**Glycine max LOC100794137, PlsC domain-containing protein [I1KI92]**

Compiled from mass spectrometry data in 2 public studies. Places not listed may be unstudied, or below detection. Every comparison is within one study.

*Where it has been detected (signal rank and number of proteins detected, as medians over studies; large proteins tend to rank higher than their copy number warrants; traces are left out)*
  leaf — rank 2300 of 7200 (1 study)
  root — rank 3800 of 5500 (1 study)

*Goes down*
  roots including hypocotyl of 4-day-old soybean seedlings, flooding-tolerant mutant line; flooding (2 days) vs non-flooded, in mutant line: 19-fold (n=3)